# Compounds identified by spectral library matching in algal extract mixed with marine dissolved organic matter

Marine dissolved organic matter from seawater was mixed with an algal extract at several ratios as part of an interlaboratory comparison of liquid chromatography–tandem mass spectrometry. The mixtures were analysed in positive ion mode, and compounds were named by matching their fragment spectra to reference libraries. Such matching names only a small part of the many molecules in dissolved organic matter.

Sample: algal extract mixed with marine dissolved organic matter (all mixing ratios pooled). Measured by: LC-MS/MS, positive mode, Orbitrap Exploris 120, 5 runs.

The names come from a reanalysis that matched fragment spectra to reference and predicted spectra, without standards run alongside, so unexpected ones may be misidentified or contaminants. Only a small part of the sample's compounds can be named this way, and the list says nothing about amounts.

Compound	Runs found in
Loliolide	5/5
Dihydroactinidiolide	3/5
gamma-Glutamylmethionine	2/5
Glu-Tyr	2/5

Loliolide and dihydroactinidiolide are breakdown products of carotenoids. Both are widely reported from algae and from seawater, so they fit an algal source. Glu-Tyr is a dipeptide of the kind released by protein breakdown. Gamma-glutamylmethionine is a gamma-glutamyl peptide, formed by gamma-glutamyl transfer in glutathione metabolism.